# DDB1- and CUL4-associated factor 7 (dcaf7), Danio rerio

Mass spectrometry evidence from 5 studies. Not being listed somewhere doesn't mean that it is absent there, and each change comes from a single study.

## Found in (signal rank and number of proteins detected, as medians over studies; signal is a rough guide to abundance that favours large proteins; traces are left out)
- embryo — rank 2100 of 7700 (1 study)
- PAC2 cells — rank 2800 of 6400 (1 study)
- sperm — rank 2700 of 4700 (1 study)
- ventricle — rank 3000 of 5000 (1 study)
- larval trunk — rank 3500 of 5700 (1 study)